# Liver acylcarnitines in mice lacking the hepatic insulin receptor, one hour after an intraperitoneal glucose load

Mice with a liver-specific knockout of the insulin receptor (LIRKO) were fasted for 18 hours and then given 2 g/kg 13C-labelled glucose intraperitoneally. Livers were collected an hour later. Without the receptor, hepatocytes cannot respond to insulin, which normally suppresses glucose production and fatty acid oxidation after a meal. A targeted LC-MS/MS panel measured free carnitine and its acyl esters.

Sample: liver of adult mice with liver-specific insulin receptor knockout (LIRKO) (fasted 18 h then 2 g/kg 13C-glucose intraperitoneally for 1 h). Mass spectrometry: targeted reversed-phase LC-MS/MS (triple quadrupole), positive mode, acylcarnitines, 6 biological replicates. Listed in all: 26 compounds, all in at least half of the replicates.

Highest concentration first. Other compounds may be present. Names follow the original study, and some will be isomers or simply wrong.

• Carnitine
• CAR 2:0
• CAR 3:0
• CAR 18:1
• CAR 16:0
• CAR 18:2
• CAR 16:1
• Isovalerylcarnitine
• CAR 18:2;OH
• CAR 4:0
• CAR 14:0
• CAR 16:0;OH
• CAR 14:1
• CAR 20:4
• CAR 14:0;OH
• CAR 10:0
• CAR 12:0
• CAR 20:2
• CAR 6:0
• CAR 12:0;OH
• CAR 8:0
• CAR 14:2
• CAR 12:1
• CAR 10:1
• CAR 20:3
• CAR 8:1

Free carnitine dominates the panel, followed by acetylcarnitine. Propionylcarnitine and the C16 and C18 long-chain species are the most abundant of the remaining esters. The monounsaturated C8 to C12 species and CAR 20:3 are the least abundant.